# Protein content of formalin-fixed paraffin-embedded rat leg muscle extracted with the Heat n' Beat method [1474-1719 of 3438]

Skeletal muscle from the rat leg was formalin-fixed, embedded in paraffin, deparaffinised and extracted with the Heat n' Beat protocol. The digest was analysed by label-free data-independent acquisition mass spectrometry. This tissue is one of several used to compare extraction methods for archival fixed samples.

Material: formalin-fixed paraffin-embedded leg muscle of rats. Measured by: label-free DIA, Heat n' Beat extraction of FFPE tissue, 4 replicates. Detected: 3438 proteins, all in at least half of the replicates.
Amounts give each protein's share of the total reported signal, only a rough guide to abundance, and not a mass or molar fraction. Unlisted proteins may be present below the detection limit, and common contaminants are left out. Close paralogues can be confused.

  Bcap31 – B-cell receptor-associated protein [A0A0G2JXK2] | 18 ppm
  Slc25a10 – Mitochondrial dicarboxylate carrier [O89035] | 18 ppm, seen in 3 of 4
  Caprin1 – Caprin-1 [Q5M9G3] | 18 ppm
  Nap1l1 – Nucleosome assembly protein 1-like 1 [A0A8I6A6I2] | 18 ppm
  Ndufv3 – NADH:ubiquinone oxidoreductase subunit V3 [A0A8I6AEG4] | 18 ppm
  Clip1 – CAP-GLY domain containing linker protein 1 [A0A0G2K681] | 18 ppm
  Rab4b – Ras-related protein Rab-4B [P51146] | 18 ppm
  Nit1 – Deaminated glutathione amidase [Q7TQ94] | 18 ppm
  Arpc5l – Actin-related protein 2/3 complex subunit 5-like protein [A1L108] | 18 ppm
  Ttc38 – Tetratricopeptide repeat protein 38 [D4ACL2] | 18 ppm
  Sec22b – Vesicle-trafficking protein SEC22b [Q4KM74] | 18 ppm
  Lxn – Latexin [Q64361] | 18 ppm
  Ddx46 – Probable ATP-dependent RNA helicase DDX46 [A0A8I6A8E8] | 18 ppm
  Nln – Neurolysin, mitochondrial [P42676] | 18 ppm
  Scarb2 – Lysosome membrane protein 2 [P27615] | 18 ppm
  Plbd1 – Phospholipase B-like 1 [Q5U2V4] | 18 ppm
  Pank4 – 4'-phosphopantetheine phosphatase [Q923S8] | 18 ppm
  Prxl2b – Prostamide/prostaglandin F synthase [D3ZVR7] | 18 ppm
  Snx2 – Sorting nexin-2 [B2RYP4] | 18 ppm
  Bzw1 – Basic leucine zipper and W2 domains 1 [A0A8I6A479] | 18 ppm
  H1-4 – Histone H1.4 [P15865] | 18 ppm
  Arl8b – ADP-ribosylation factor-like protein 8B [Q66HA6] | 18 ppm
  Nudt21 [A0A8I5ZX95] | 18 ppm
  Iah1 – Isoamyl acetate-hydrolyzing esterase 1 homolog [Q711G3] | 18 ppm
  Alad – Delta-aminolevulinic acid dehydratase [P06214] | 18 ppm
  Snrpe – Small nuclear ribonucleoprotein E [D3ZSP1] | 18 ppm
  Arcn1 – Coatomer subunit delta [Q66H80] | 18 ppm
  Scrn3 – Secernin 3 [A0A0G2K189] | 18 ppm
  Hnrnpdl – Heterogeneous nuclear ribonucleoprotein D-like [A0A0G2KAZ7] | 18 ppm
  Dnajb4 – DnaJ heat shock protein family (Hsp40) member B4 [Q5XIP0] | 18 ppm
  Mpc1 – Mitochondrial pyruvate carrier 1 [P63031] | 18 ppm, seen in 3 of 4
  Vasp – Vasodilator-stimulated phosphoprotein [F7EWC1] | 18 ppm, seen in 3 of 4
  Erh – Enhancer of rudimentary homolog [B2RYQ5] | 18 ppm
  Septin8 – Septin [A0A0G2K7G7] | 18 ppm
  Entpd2 – Ectonucleoside triphosphate diphosphohydrolase 2 [O35795] | 18 ppm
  Cnn3 – Calponin-3 [P37397] | 18 ppm
  Aldh16a1 – Aldehyde dehydrogenase family 16 member A1 [Q3T1L0] | 18 ppm
  Abcf1 – ATP-binding cassette sub-family F member 1 [Q6MG08] | 18 ppm
  Q6LED0 – Histone H3.1 | 18 ppm
  Mtrex [A0A8I5ZN47] | 18 ppm, seen in 3 of 4
  Ntmt1 – N-terminal Xaa-Pro-Lys N-methyltransferase 1 [Q5BJX0] | 18 ppm
  Rcsd1 – RCSD domain containing 1 [A0A0G2K7I4] | 18 ppm
  Pycr2 – Pyrroline-5-carboxylate reductase 2 [Q6AY23] | 18 ppm
  Ppp3cb – Serine/threonine-protein phosphatase 2B catalytic subunit beta isoform [P20651] | 18 ppm
  Clic5 – Chloride intracellular channel protein 5 [Q9EPT8] | 18 ppm
  Aamdc – Mth938 domain-containing protein [A0A8I6GHU8] | 18 ppm
  Safb – Scaffold attachment factor B [A0A0G2JZI0] | 18 ppm
  Kpna6 – Importin subunit alpha [A0A0G2JZS1] | 18 ppm
  Trim28 – Transcription intermediary factor 1-beta [O08629] | 18 ppm
  Sf3b3 – Splicing factor 3B subunit 3 [E9PT66] | 18 ppm
  Ppm1a – Protein phosphatase 1A [P20650] | 18 ppm
  Msrb3 [A0A8I6A7J1] | 18 ppm
  Atad1 – Outer mitochondrial transmembrane helix translocase [Q505J9] | 18 ppm
  Bola1 – BolA-like protein 1 [Q06C60] | 18 ppm
  Mrpl2 – Large ribosomal subunit protein uL2m [Q498T4] | 18 ppm
  Poldip2 – Polymerase delta-interacting protein 2 [E9PT51] | 18 ppm
  Mrpl38 – Large ribosomal subunit protein mL38 [Q5PQN9] | 18 ppm
  Nubp2 – Cytosolic Fe-S cluster assembly factor NUBP2 [Q68FS1] | 18 ppm
  Gbp6-ps2 – Guanylate binding protein 6, pseudogene 2 [A0A8I5ZQL6] | 18 ppm
  Snrpg – Small nuclear ribonucleoprotein G [B5DEP7] | 18 ppm
  Mrc1 – Macrophage mannose receptor 1 [A0A8I5XVS2] | 18 ppm, seen in 3 of 4
  Lgalsl – Galectin [B4F7A3] | 18 ppm
  Akap2 – A-kinase anchor protein 2 [Q5U301] | 17 ppm
  Cops5 – COP9 signalosome complex subunit 5 [F7EUU4] | 17 ppm
  Glb1 – Beta-galactosidase [A0A8I6G4Z3] | 17 ppm
  Qki – KH domain-containing RNA-binding protein QKI [Q91XU1] | 17 ppm
  Ap2m1 – AP-2 complex subunit mu [P84092] | 17 ppm
  Sh3bgrl – SH3 domain-binding glutamic acid-rich-like protein 1 [A0A8I6GHH3] | 17 ppm
  Lrp1b [A0A8I6AQY2] | 17 ppm, seen in 2 of 4
  Clpp – ATP-dependent Clp protease proteolytic subunit [M0RAD5] | 17 ppm
  Gphn – Gephyrin [Q03555] | 17 ppm
  Txndc5 – protein disulfide-isomerase [A0A8I6APN3] | 17 ppm
  Prkaa2 – 5'-AMP-activated protein kinase catalytic subunit alpha-2 [Q09137] | 17 ppm
  Vps37c – VPS37C subunit of ESCRT-I [B5DFF4] | 17 ppm
  Pgd [A0A8I6A9T5] | 17 ppm
  Tcea1 – Transcription elongation factor A protein 1 [Q4KLL0] | 17 ppm
  Ank1 – Ankyrin 1 [A0A8I5ZJ94] | 17 ppm
  ifitm3 – Interferon-induced transmembrane protein 3 [P26376] | 17 ppm
  Sacm1l – Phosphatidylinositol-3-phosphatase SAC1 [Q9ES21] | 17 ppm
  Fkbp9 – Peptidyl-prolyl cis-trans isomerase FKBP9 [Q66H94] | 17 ppm
  Serpina3n – Serine protease inhibitor A3N [P09006] | 17 ppm
  Msi2 – RNA-binding protein Musashi homolog 2 [A0A8I6AQW7] | 17 ppm
  Mesd – LRP chaperone MESD [Q5U2R7] | 17 ppm
  Zfp706 – Zinc finger protein 706 [A0A0G2K1A1] | 17 ppm, seen in 2 of 4
  Ptpn11 – Tyrosine-protein phosphatase non-receptor type 11 [P41499] | 17 ppm
  Tom1 – Target of myb1 membrane trafficking protein [F7EYC4] | 17 ppm
  Aldh5a1 – Succinate-semialdehyde dehydrogenase, mitochondrial [P51650] | 17 ppm
  Cd38 – ADP-ribosyl cyclase/cyclic ADP-ribose hydrolase 1 [Q64244] | 17 ppm, seen in 2 of 4
  Ctps1 – CTP synthase [F7F0L0] | 17 ppm
  Gstm5 – Glutathione S-transferase Mu 5 [Q9Z1B2] | 17 ppm
  Cpne3 – Copine 3 [D3ZLA3] | 17 ppm
  P4ha2 – procollagen-proline 4-dioxygenase [A0A8I6ACJ4] | 17 ppm
  Sh3glb1 – Endophilin-B1 [Q6AYE2] | 17 ppm
  Emilin1 – Elastin microfibril interfacer 1 [D3Z9E1] | 17 ppm
  Echdc1 – Ethylmalonyl-CoA decarboxylase [Q6AYG5] | 17 ppm
  Wdr77 – Methylosome protein WDR77 [Q4QR85] | 17 ppm
  Son – Protein SON [F1MAQ7] | 17 ppm
  Gamt – Guanidinoacetate N-methyltransferase [P10868] | 17 ppm
  Nudc – Nuclear migration protein nudC [Q63525] | 17 ppm
  Cst3 – Cystatin-C [P14841] | 17 ppm
  C4 – Complement C4 [P08649] | 17 ppm
  Coro7 – Coronin-7 [O35828] | 17 ppm
  Septin11 – Septin-11 [B3GNI6] | 17 ppm
  Erc1 – ELKS/RAB6-interacting/CAST family member 1 [A0A0G2JYT1] | 17 ppm
  Myg1 – MYG1 exonuclease [Q641W2] | 17 ppm
  Rbp4 – Retinol-binding protein 4 [P04916] | 17 ppm
  Hnrnpul1 – Heterogeneous nuclear ribonucleoprotein U-like 1 [D4A962] | 17 ppm
  Aldh3a2 – Aldehyde dehydrogenase family 3 member A2 [P30839] | 17 ppm
  Adam10 – Disintegrin and metalloproteinase domain-containing protein 10 [Q10743] | 17 ppm, seen in 3 of 4
  Ssbp1 – Single-stranded DNA-binding protein, mitochondrial [P28042] | 17 ppm
  Lgals3 – Galectin-3 [P08699] | 17 ppm
  Srp54 – Signal recognition particle subunit SRP54 [Q6AYB5] | 17 ppm
  Pdp1 – [Pyruvate dehydrogenase [acetyl-transferring]]-phosphatase 1, mitochondrial [A0A0G2JWE0] | 17 ppm
  Snrpa1 – Small nuclear ribonucleoprotein polypeptide A' [D3ZZR5] | 17 ppm
  Ppp1r12b – Protein phosphatase 1 regulatory subunit [D3ZIC4] | 17 ppm
  Timm13 – Mitochondrial import inner membrane translocase subunit Tim13 [P62076] | 17 ppm
  Cast – Calpastatin [A0A8I6GK55] | 17 ppm
  Acadsb – Short/branched chain specific acyl-CoA dehydrogenase, mitochondrial [P70584] | 17 ppm
  Ada – Adenosine deaminase [Q920P6] | 17 ppm
  Cpsf6 – Cleavage and polyadenylation specificity factor subunit 6 [A0A8I6AMJ9] | 17 ppm
  Psmd5 – 26S proteasome non-ATPase regulatory subunit 5 [G3V8G2] | 17 ppm
  Hk1 – hexokinase [A0A8I5YBQ4] | 17 ppm
  Emc1 – ER membrane protein complex subunit 1 [D4A994] | 17 ppm
  Lpcat3 – Lysophospholipid acyltransferase 5 [Q5FVN0] | 17 ppm
  Akr1c9 – 3-alpha-hydroxysteroid dehydrogenase [P23457] | 17 ppm
  Hagh – Hydroxyacylglutathione hydrolase, mitochondrial [O35952] | 17 ppm
  Nlrx1 – NLR family member X1 [Q5FVQ8] | 17 ppm
  Alg5 – Dolichyl-phosphate beta-glucosyltransferase [A0A8I6GIJ2] | 17 ppm, seen in 3 of 4
  Ppp1r7 – Protein phosphatase 1 regulatory subunit 7 [A0A8I6AM99] | 16 ppm
  Apip – Methylthioribulose-1-phosphate dehydratase [D3ZUI1] | 16 ppm
  Lsm12 – LSM12 homolog [A0A8I6GM11] | 16 ppm
  Nae1 – NEDD8-activating enzyme E1 regulatory subunit [A0A8I6A0P5] | 16 ppm
  Rbm14 – RNA-binding protein 14 [M0R9Q1] | 16 ppm
  Bles03 – UPF0696 protein C11orf68 homolog [Q566Q8] | 16 ppm
  Ppa1 – inorganic diphosphatase [F7EPH4] | 16 ppm
  Pgrmc1 – Membrane-associated progesterone receptor component 1 [P70580] | 16 ppm
  Pdcd6 – Programmed cell death protein 6 [G3V7W1] | 16 ppm
  Was – WASP actin nucleation promoting factor [G3V9K5] | 16 ppm
  Ddx6 – Probable ATP-dependent RNA helicase DDX6 [D3ZD73] | 16 ppm
  Vta1 [A0A8I6A5Y0] | 16 ppm
  Fsd2 – Fibronectin type III and SPRY domain containing 2 [D4ADN6] | 16 ppm
  Rbbp4 [A0A8I6AQI0] | 16 ppm
  Samhd1 – Deoxynucleoside triphosphate triphosphohydrolase SAMHD1 [A0A8I6A3V5] | 16 ppm, seen in 3 of 4
  Gna13 – Guanine nucleotide-binding protein subunit alpha-13 [Q6Q7Y5] | 16 ppm, seen in 3 of 4
  Snap23 – Synaptosomal-associated protein 23 [O70377] | 16 ppm
  Pcna – Proliferating cell nuclear antigen [P04961] | 16 ppm, seen in 3 of 4
  Csde1 – Cold shock domain-containing protein E1 [P18395] | 16 ppm
  Kif13b – Kinesin family member 13B [A0A0G2K8Z9] | 16 ppm, seen in 3 of 4
  Etf1 – Eukaryotic peptide chain release factor subunit 1 [Q5U2Q7] | 16 ppm
  Snrnp200 – U5 small nuclear ribonucleoprotein 200 kDa helicase [F1LNJ2] | 16 ppm
  Elp2 – Elongator complex protein 2 [Q496Z0] | 16 ppm
  Tpd52l2 – Tumor protein D54 [Q6PCT3] | 16 ppm
  Iqgap2 – IQ motif containing GTPase activating protein 2 [A0A8I6AM38] | 16 ppm, seen in 3 of 4
  Numa1 – Nuclear mitotic apparatus protein 1 [A0A8I6AMK5] | 16 ppm
  Slk – STE20-like serine/threonine-protein kinase [O08815] | 16 ppm
  Itga1 – Integrin alpha-1 [P18614] | 16 ppm
  Pak2 – Serine/threonine-protein kinase PAK 2 [Q64303] | 16 ppm
  Aldh7a1 – Alpha-aminoadipic semialdehyde dehydrogenase [Q64057] | 16 ppm
  Gnai3 – Guanine nucleotide-binding protein G(i) subunit alpha-3 [P08753] | 16 ppm
  Pkia – cAMP-dependent protein kinase inhibitor alpha [P63249] | 16 ppm
  Mfge8 – Lactadherin [P70490] | 16 ppm
  Lpp – Lipoma-preferred partner homolog [Q5XI07] | 16 ppm
  P20762 – Ig gamma-2C chain C region | 16 ppm
  Sec24c – SEC24 homolog C, COPII coat complex component [A0A0G2JZF0] | 16 ppm
  Nmt1 – Glycylpeptide N-tetradecanoyltransferase [A0A8I6B635] | 16 ppm
  Plcg1 – 1-phosphatidylinositol 4,5-bisphosphate phosphodiesterase gamma [G3V845] | 16 ppm, seen in 3 of 4
  Dnm3 – Dynamin-3 [Q08877] | 16 ppm
  Pcyt1a – Choline-phosphate cytidylyltransferase A [P19836] | 16 ppm
  Polr2c – DNA-directed RNA polymerase II subunit RPB3 [Q5EB90] | 16 ppm
  ENSRNOG00000065518 [A0A8I6ASH7] | 16 ppm
  Scp2 – Sterol carrier protein 2 [P11915] | 16 ppm
  Preb – Guanine nucleotide-exchange factor SEC12 [Q9WTV0] | 16 ppm
  Cybb – NADPH oxidase 2 [Q9ERL1] | 16 ppm, seen in 3 of 4
  Rbm8a – RNA-binding protein 8A [Q27W01] | 16 ppm
  Mrpl11 – Large ribosomal subunit protein uL11m [A0A0G2JYU2] | 16 ppm
  Edf1 – Endothelial differentiation-related factor 1 [P69736] | 16 ppm
  Snrpd1 [B2RZB7] | 16 ppm
  Sco1 [G3V985] | 16 ppm, seen in 3 of 4
  Akap12 – A-kinase anchor protein 12 [Q5QD51] | 16 ppm
  Nop56 – Nucleolar protein 56 [Q4KLK7] | 16 ppm
  Hspa1l – Heat shock 70 kDa protein 1-like [P55063] | 16 ppm, seen in 2 of 4
  Gnaq [A0A8I6AJ23] | 16 ppm
  Hint2 – Histidine triad nucleotide binding protein 2 [D4AB01] | 16 ppm
  Apmap – Adipocyte plasma membrane-associated protein [Q7TP48] | 16 ppm
  Ctsa – Carboxypeptidase [A0A8I6ARV9] | 16 ppm
  Vapa – Vesicle-associated membrane protein-associated protein A [A0A0G2K8E6] | 16 ppm
  Fitm1 – Fat storage-inducing transmembrane protein 1 [D3ZIQ3] | 16 ppm
  Aldh1a1 – Aldehyde dehydrogenase 1A1 [P51647] | 16 ppm
  Lypla2 – Acyl-protein thioesterase 2 [Q9QYL8] | 16 ppm
  Tigar – Fructose-2,6-bisphosphatase TIGAR [A0A0G2K8S8] | 16 ppm
  Pon3 – Serum paraoxonase/lactonase 3 [Q68FP2] | 16 ppm
  Dhx15 – RNA helicase [D3ZD97] | 16 ppm
  Isoc1 – Isochorismatase domain-containing protein 1 [F2Z3T7] | 16 ppm
  Slmap – Sarcolemmal membrane-associated protein [A0A0G2JWA5] | 16 ppm
  Sugt1 – Protein SGT1 homolog [B0BN85] | 15 ppm
  Snrpf – Small nuclear ribonucleoprotein F [D4AAT4] | 15 ppm
  Paip1 – Polyadenylate-binding protein-interacting protein 1 [A0A0G2JVP5] | 15 ppm
  Ide – Insulin-degrading enzyme [P35559] | 15 ppm
  Scamp3 – Secretory carrier-associated membrane protein [E9PTW1] | 15 ppm
  Mrpl13 – Mitochondrial ribosomal protein L13 [Q5XFW4] | 15 ppm
  Ddx17 [A0A096MIX2] | 15 ppm
  Abi3bp – ABI family member 3 binding protein [A0A8I6AGS4] | 15 ppm
  Inhca – Inhibitor of carbonic anhydrase [A0A0G2K896] | 15 ppm
  Tmlhe – Trimethyllysine dioxygenase, mitochondrial [Q91ZW6] | 15 ppm
  Dkc1 – H/ACA ribonucleoprotein complex subunit DKC1 [P40615] | 15 ppm
  ENSRNOG00000068086 [A0A8I5ZWF3] | 15 ppm
  Por – NADPH--cytochrome P450 reductase [P00388] | 15 ppm
  Apoh [Q5I0M1] | 15 ppm
  Zbtb8os – Protein archease [M0R5Y9] | 15 ppm
  Diaph1 – Protein diaphanous homolog 1 [F1M775] | 15 ppm
  Uba5 – Ubiquitin-like modifier-activating enzyme 5 [Q5M7A4] | 15 ppm
  Niban1 – Protein Niban 1 [Q9ESN0] | 15 ppm
  Ap2a1 – AP-2 complex subunit alpha [D3ZUY8] | 15 ppm
  Eif2a – Eukaryotic translation initiation factor 2A [D3ZUV3] | 15 ppm
  Cfap70 – Cilia and flagella associated protein 70 [A0A8I6AH20] | 15 ppm, seen in 3 of 4
  Oxsr1 – Serine/threonine-protein kinase OSR1 [A0A8I5ZNK2] | 15 ppm
  Ptpn6 – Tyrosine-protein phosphatase non-receptor type [A0A0G2K064] | 15 ppm, seen in 3 of 4
  Serpinc1 – Serpin family C member 1 [F7EY53] | 15 ppm
  Gpt2 – alanine transaminase [A0A0G2JV84] | 15 ppm
  Eif3l – Eukaryotic translation initiation factor 3 subunit L [A0A8I5ZLD0] | 15 ppm
  Dynlt3 – Dynein light chain Tctex-type 3 [F7FAB7] | 15 ppm
  Lsm7 – U6 snRNA-associated Sm-like protein LSm7 [A0A8I5ZMR4] | 15 ppm
  Usp15 – Ubiquitin carboxyl-terminal hydrolase 15 [Q9R085] | 15 ppm
  Babam1 – BRISC and BRCA1-A complex member 1 [Q5XIJ6] | 15 ppm
  Pls3 – Plastin-3 [Q63598] | 15 ppm
  Agt – Angiotensinogen [P01015] | 15 ppm
  Emc7 – Endoplasmic reticulum membrane protein complex subunit 7 [D3ZQL1] | 15 ppm
  Ahcyl1 – Adenosylhomocysteinase-like 1 [A0A8L2UQN5] | 15 ppm
  Tmed7 – Transmembrane emp24 domain-containing protein 7 [D3ZTX0] | 15 ppm
  Ssh2 – protein-serine/threonine phosphatase [A0A8I6ATT8] | 15 ppm, seen in 2 of 4
  Dnajc3 – DnaJ homolog subfamily C member 3 [Q9R0T3] | 15 ppm
  Bub3 – BUB3 mitotic checkpoint protein [A0A8I5ZYB5] | 15 ppm
  Cops2 – COP9 signalosome complex subunit 2 [P61203] | 15 ppm
  Add3 – Gamma-adducin [Q62847] | 15 ppm
  Acaa1a – 3-ketoacyl-CoA thiolase A, peroxisomal [P21775] | 15 ppm
  Nup153 – Nuclear pore complex protein Nup153 [A0A8I5YBF7] | 15 ppm, seen in 3 of 4
  Ptpa – Serine/threonine-protein phosphatase 2A activator [A0A8I5ZPZ9] | 15 ppm
  Lmo7 – LIM domain 7 [A0A8I5ZR48] | 15 ppm
  Cul1 – Cullin-1 [A0A8I5Y0H0] | 15 ppm
  Bhmt2 – S-methylmethionine--homocysteine S-methyltransferase BHMT2 [Q68FT5] | 15 ppm, seen in 3 of 4
  Lnpk [A0A8I6AVM8] | 15 ppm
  Fahd2a – Oxaloacetate tautomerase FAHD2A, mitochondrial [A0A8I5ZMZ1] | 15 ppm
  Cfh – Complement factor H [G3V9R2] | 15 ppm
  Lsm3 – U6 snRNA-associated Sm-like protein LSm3 [D4A7U6] | 15 ppm
  Dync1li1 – Cytoplasmic dynein 1 light intermediate chain 1 [Q9QXU8] | 15 ppm
  Ufc1 – Ubiquitin-fold modifier-conjugating enzyme 1 [Q6BBI8] | 15 ppm